Tb927.9.9730 (Flagellar pocket protein FP45) in Trypanosoma brucei

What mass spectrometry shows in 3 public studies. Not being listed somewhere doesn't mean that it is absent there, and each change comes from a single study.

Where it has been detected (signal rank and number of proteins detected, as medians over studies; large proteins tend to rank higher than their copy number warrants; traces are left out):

* cultured cells | no. 1500 of 3900 (2 studies, 1200 to 1800)

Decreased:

* Trypanosoma brucei TbPH1/TbKifX2A RNAi cells; TbPH1/TbKifX2A RNAi induced 3 days vs non-induced: 2.7-fold (n=3)
* Trypanosoma brucei TbPH1/TbKifX2A RNAi cells; TbPH1/TbKifX2A RNAi induced 5 days vs non-induced: 2.9-fold (n=3)

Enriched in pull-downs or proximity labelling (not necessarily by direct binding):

* procyclic-form Trypanosoma brucei cells; TbPH1-BioID pull-down vs wild-type control pull-down: 220-fold (n=3)
* anti-mNeonGreen pull-downs from cryomilled Trypanosoma brucei cells; TbTOM1-mNeonGreen pull-down vs mNeonGreen alone: 8.5-fold (n=2)